**Bos taurus COQ9, Ubiquinone biosynthesis protein COQ9, mitochondrial [Q2NL34]**

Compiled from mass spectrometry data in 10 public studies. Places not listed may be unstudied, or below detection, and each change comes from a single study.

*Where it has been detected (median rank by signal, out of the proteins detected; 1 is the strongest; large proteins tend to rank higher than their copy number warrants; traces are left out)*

8-12 cell embryo: no. 520 of 1600 (1 study)
4-6 cell embryo: no. 600 of 1600 (1 study)
kidney: no. 1200 of 5200 (1 study)
testis: no. 1400 of 4400 (1 study)
embryo: no. 920 of 1700 (1 study)
blastocyst: no. 1100 of 2000 (1 study)
rumen epithelium: no. 1900 of 3000 (1 study)
submandibular gland: no. 2100 of 3100 (1 study)
granulosa cells: no. 2600 of 4100 (1 study)
arcuate nucleus: no. 3000 of 4300 (1 study)

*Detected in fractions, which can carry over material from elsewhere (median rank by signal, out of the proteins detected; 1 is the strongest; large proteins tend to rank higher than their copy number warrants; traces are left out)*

heart, mitochondria: no. 150 of 3500 (1 study)

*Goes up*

primary bovine myoblast lines derived from skeletal muscle and expanded in culture; conventional differentiation medium vs undifferentiated myoblasts in myoblast medium: 2.1× (n=2)